KDELC2 (KDEL (Lys-Asp-Glu-Leu) containing 2) in Sus scrofa

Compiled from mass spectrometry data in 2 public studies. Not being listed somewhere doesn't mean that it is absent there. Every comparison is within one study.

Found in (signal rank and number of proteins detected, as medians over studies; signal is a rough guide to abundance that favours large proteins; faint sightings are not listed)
* left atrium; no. 2000 of 5200 (1 study)
* right atrium; no. 2100 of 5200 (1 study)
* right ventricle; no. 2200 of 5000 (1 study)
* left ventricle; no. 2300 of 5000 (1 study)
* granulosa cells; no. 2700 of 4300 (1 study)